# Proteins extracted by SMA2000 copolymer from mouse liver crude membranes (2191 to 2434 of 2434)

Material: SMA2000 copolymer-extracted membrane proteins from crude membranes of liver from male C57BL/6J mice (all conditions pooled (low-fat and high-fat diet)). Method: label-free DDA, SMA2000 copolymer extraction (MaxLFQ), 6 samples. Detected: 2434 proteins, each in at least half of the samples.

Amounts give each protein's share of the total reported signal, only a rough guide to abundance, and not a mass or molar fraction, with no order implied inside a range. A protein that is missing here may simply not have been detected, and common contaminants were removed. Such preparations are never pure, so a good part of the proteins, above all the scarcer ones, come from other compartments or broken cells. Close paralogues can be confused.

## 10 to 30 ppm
Gsta4: annotated in: cytoplasm; Ldhb: annotated in: cytoplasm and mitochondrion; Parp9: annotated in: cytoplasm and cytosol; Rdh13: annotated in: mitochondrion; Serpinh1: annotated in: endoplasmic reticulum; Slc12a7: annotated in: cell membrane; Snrnp40: annotated in: nucleus; Sphk2: annotated in: lysosome and cytoplasm; Txndc12: annotated in: endoplasmic reticulum.

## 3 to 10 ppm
Abcg5: annotated in: cell membrane and apical cell membrane; Abhd15: annotated in: secreted; Abraxas2: annotated in: cytoplasm and nucleus; Acot1: annotated in: cytoplasm and cytosol; Acp6: annotated in: mitochondrion; Acsf3: annotated in: mitochondrion; Acsm3: annotated in: mitochondrion; Adam10: annotated in: cell membrane and Golgi; Adam17: annotated in: cell membrane and secreted; Adap2: annotated in: cytoplasm and cell membrane; Adck5: annotated in: membrane; Aifm2: annotated in: lipid droplet and cell membrane; Alg10b: annotated in: endoplasmic reticulum; Alg2: annotated in: endoplasmic reticulum; Aoc3: annotated in: cell membrane.
Aox1: annotated in: cytoplasm; Api5: annotated in: nucleus and cytoplasm; Arfgap2: annotated in: cytoplasm and Golgi; Ash1l: annotated in: nucleus and cell junction; Atg7: annotated in: cytoplasm and preautophagosomal structure; Atp6v1g1: annotated in: apical cell membrane; B4galnt1: annotated in: Golgi; Babam2: annotated in: cytoplasm and nucleus; Bckdk: annotated in: mitochondrion; C8a: annotated in: secreted and target cell membrane; Cars1: annotated in: cytoplasm; Cdh13: annotated in: cell membrane and cytoplasm; Chmp6: annotated in: endomembrane system and endosome membrane; Cldn3: annotated in: cell junction and tight junction; Cln8: annotated in: endoplasmic reticulum.
Cnn3; Commd9: annotated in: nucleus and cytoplasmic vesicle; Comtd1: annotated in: membrane; Cryab: annotated in: cytoplasm and cytosol; Cyb5r1: annotated in: membrane; Cyp2j6: annotated in: endoplasmic reticulum and microsome membrane; Ddx39a: annotated in: nucleus and cytoplasm; Degs1: annotated in: mitochondrion and endoplasmic reticulum; Dhfr: annotated in: mitochondrion and cytoplasm; Dhodh: annotated in: mitochondrion; Dlg1: annotated in: cell membrane and basolateral cell membrane; Dnajb12: annotated in: endoplasmic reticulum and nucleus; Dpagt1: annotated in: endoplasmic reticulum; Dpm3: annotated in: endoplasmic reticulum; Eef1a2: annotated in: endoplasmic reticulum.
Eif2b2: annotated in: cytoplasm and cytosol; Eif2b5: annotated in: cytoplasm and cytosol; Eng: annotated in: cell membrane; Epb42: annotated in: cell membrane and cytoplasm; Epm2a: annotated in: cytoplasm and endoplasmic reticulum; Ergic3: annotated in: endoplasmic reticulum and Golgi; Erlin1: annotated in: endoplasmic reticulum; Esam: annotated in: cell junction and adherens junction; Esyt2: annotated in: cell membrane and endoplasmic reticulum; F9: annotated in: secreted; Flna: annotated in: cytoplasm and cell cortex; Fmo4: annotated in: microsome membrane and endoplasmic reticulum; Gcsh: annotated in: mitochondrion; Gde1: annotated in: cell membrane and cytoplasmic vesicle membrane; Gmppb: annotated in: cytoplasm.
Gmps: annotated in: cytoplasm and cytosol; Gnaq: annotated in: cell membrane and Golgi; Gnpnat1: annotated in: Golgi and endosome membrane; Gosr1: annotated in: Golgi; Gpr180: annotated in: membrane; Gspt1; H2-Ab1: annotated in: membrane; Hccs: annotated in: mitochondrion and membrane; Hdac1: annotated in: nucleus; Herpud1: annotated in: endoplasmic reticulum; Igf2r: annotated in: Golgi and endosome membrane; Ighg2b: annotated in: cell membrane and secreted; Ilf3: annotated in: nucleus and nucleolus; Immp2l: annotated in: mitochondrion; Iqgap1: annotated in: cell membrane and nucleus.
Isg15: annotated in: cytoplasm and secreted; Ivns1abp: annotated in: cytoplasm and cytoskeleton; Khdrbs1: annotated in: nucleus and cytoplasm; Kif13a: annotated in: Golgi and cytoplasm; Kpna1: annotated in: cytoplasm and nucleus; Kpna3: annotated in: cytoplasm and nucleus; Lcat: annotated in: secreted; Lcp1: annotated in: cytoplasm and cytoskeleton; Lgals3bp: annotated in: secreted and extracellular space; Lipc: annotated in: secreted; Lnpk: annotated in: endoplasmic reticulum; Lsr: annotated in: cell membrane and cell junction; Man2b1: annotated in: lysosome; Man2c1: annotated in: cytoplasm; Memo1.
Mff: annotated in: mitochondrion and peroxisome; Mfn1: annotated in: mitochondrion; Mfn2: annotated in: mitochondrion; Miga2: annotated in: mitochondrion; Mindy1; Mospd2: annotated in: endoplasmic reticulum; Mrps18c: annotated in: mitochondrion; Naalad2: annotated in: cell membrane; Nap1l4: annotated in: nucleus and cytoplasm; Nckap1: annotated in: cell membrane and cell projection; Ndst1: annotated in: Golgi; Nlrx1: annotated in: mitochondrion; P2rx4: annotated in: cell membrane and lysosome; Pafah1b2: annotated in: cytoplasm; Parp3: annotated in: nucleus and chromosome.
Pdf: annotated in: mitochondrion; Pdk2: annotated in: mitochondrion; Pigt: annotated in: endoplasmic reticulum; Pip4p1: annotated in: late endosome membrane and lysosome; Plpp1: annotated in: cell membrane and apical cell membrane; Plrg1: annotated in: nucleus; Plvap: annotated in: cell membrane and membrane; Plxnb2: annotated in: cell membrane; Pmpcb: annotated in: mitochondrion; Prep: annotated in: cytoplasm; Prkaa2: annotated in: cytoplasm and nucleus; Psap: annotated in: secreted and lysosome; Ptdss1: annotated in: endoplasmic reticulum; Ptprf: annotated in: membrane; Rab4a: annotated in: membrane and cytoplasm.
Ranbp10: annotated in: cytoplasm and nucleus; Retreg3: annotated in: endoplasmic reticulum; Safb: annotated in: nucleus; Sc5d: annotated in: endoplasmic reticulum; Scyl2: annotated in: cytoplasmic vesicle and clathrin-coated vesicle; Sec23ip: annotated in: cytoplasmic vesicle and copii-coated vesicle membrane; Selenos: annotated in: endoplasmic reticulum and cytoplasm; Serinc1: annotated in: endoplasmic reticulum; Sfxn3: annotated in: mitochondrion; Shtn1: annotated in: perikaryon and cell projection; Sidt2: annotated in: lysosome and cell membrane; Slc22a7: annotated in: basolateral cell membrane and apical cell membrane; Slc25a17: annotated in: cytoplasm and peroxisome; Slc25a46: annotated in: mitochondrion; Slc30a7: annotated in: Golgi and cytoplasmic vesicle.
Slc43a3: annotated in: basolateral cell membrane; Slc44a2: annotated in: cell membrane and mitochondrion; Slc9a6: annotated in: endosome membrane and recycling endosome membrane; Snap47: annotated in: endomembrane system and cytoplasm; Spta1: annotated in: cytoplasm and cytoskeleton; Srl: annotated in: sarcoplasmic reticulum lumen and sarcoplasmic reticulum membrane; Stab2: annotated in: cytoplasm and cell membrane; Steap3: annotated in: endosome membrane; Stra6l: annotated in: cell membrane; Stx7: annotated in: early endosome membrane; Sult1b1: annotated in: cytoplasm; Susd2: annotated in: cell membrane; Syngr2: annotated in: cytoplasmic vesicle membrane and cytoplasmic vesicle; Tapbpl: annotated in: cell membrane and endoplasmic reticulum; Tbc1d15: annotated in: cytoplasm.
Tex2: annotated in: endoplasmic reticulum and nucleus; Timm10: annotated in: mitochondrion; Tln2: annotated in: cytoplasm and cell junction; Tmem223: annotated in: mitochondrion; Tmem62: annotated in: membrane; Tmem63b: annotated in: cell membrane and endoplasmic reticulum; Tmem9: annotated in: lysosome and late endosome membrane; Tnpo1: annotated in: cytoplasm and nucleus; Tpmt: annotated in: cytoplasm; Tra2b: annotated in: nucleus; Trappc12: annotated in: endoplasmic reticulum and nucleus; Trim14: annotated in: mitochondrion and cytoplasmic vesicle; Tsn: annotated in: cytoplasm and nucleus; Tspan4: annotated in: membrane; Ttyh2: annotated in: cell membrane.
Txndc9: annotated in: cytoplasm and nucleus; Ubxn1: annotated in: cytoplasm; Ubxn6: annotated in: cytoplasm and cytosol; Uqcc2: annotated in: mitochondrion; Urad: annotated in: peroxisome; Usp39: annotated in: nucleus; Wasf2: annotated in: cytoplasm and cytoskeleton; Wdr26: annotated in: cytoplasm and nucleus; Xpo1: annotated in: cytoplasm and nucleus; Yipf5: annotated in: Golgi and cytoplasmic vesicle; Yipf6: annotated in: Golgi; Zc3hav1: annotated in: cytoplasm and nucleus; Zfpl1: annotated in: Golgi; Zw10: annotated in: cytoplasm and endoplasmic reticulum; Zzef1.

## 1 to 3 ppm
Acox3: annotated in: peroxisome; Ano10: annotated in: cell membrane; Birc6: annotated in: Golgi and endosome; C6: annotated in: secreted and target cell membrane; Calcrl: annotated in: cell membrane; Cask: annotated in: nucleus and cytoplasm; Cavin2: annotated in: cytoplasm and cytosol; Cd163: annotated in: secreted and cell membrane; Cert1: annotated in: cytoplasm and Golgi; Chmp2a: annotated in: late endosome membrane and cytoplasm; Col14a1: annotated in: secreted and extracellular space; Col1a1: annotated in: secreted and extracellular space; Copg2: annotated in: cytoplasm and cytosol; Ctbp1: annotated in: cytoplasm and nucleus; Des: annotated in: cytoplasm and myofibril; Fahd2a: annotated in: mitochondrion; Fkbp1a: annotated in: cytoplasm and cytosol; Gbf1: annotated in: Golgi and endoplasmic reticulum; Ghdc: annotated in: endoplasmic reticulum and nucleus.
Golim4: annotated in: Golgi and endosome membrane; Gpd1l: annotated in: cytoplasm; Gpm6a: annotated in: cell membrane and cell projection; Helz2: annotated in: cytoplasm; Hfe: annotated in: cell membrane; Insr: annotated in: cell membrane and recycling endosome membrane; Itih4: annotated in: secreted; Lman2l: annotated in: endoplasmic reticulum and Golgi; Mapk3: annotated in: cytoplasm and nucleus; Mb: annotated in: cytoplasm and sarcoplasm; Mbnl1: annotated in: nucleus and cytoplasm; Ninj1: annotated in: cell membrane and synaptic cell membrane; Nme3: annotated in: mitochondrion and cytoplasm; Ormdl1: annotated in: endoplasmic reticulum; Palld: annotated in: cytoplasm and cytoskeleton; Psmd10: annotated in: cytoplasm and nucleus; Rbbp7: annotated in: nucleus; Rhoc: annotated in: cell membrane and cleavage furrow; Slc23a1: annotated in: cell membrane.
Slc35b2: annotated in: Golgi; Sqstm1: annotated in: cytoplasmic vesicle and autophagosome; St3gal5: annotated in: Golgi; Taok3: annotated in: cytoplasm and cell membrane; Tfrc: annotated in: cell membrane and melanosome; Tmem143: annotated in: membrane; Tmx4: annotated in: nucleus and endoplasmic reticulum; Ube2j1: annotated in: endoplasmic reticulum; Ube4a: annotated in: cytoplasm.

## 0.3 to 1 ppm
Atg9a: annotated in: preautophagosomal structure membrane and cytoplasmic vesicle; Bad: annotated in: mitochondrion and cytoplasm; C2cd2l: annotated in: endoplasmic reticulum and cell membrane; Golga7: annotated in: Golgi; Met: annotated in: membrane; Rigi: annotated in: cytoplasm and cell projection; Septin11: annotated in: cytoplasm and cytoskeleton.

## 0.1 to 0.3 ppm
Pelo: annotated in: cytoplasm.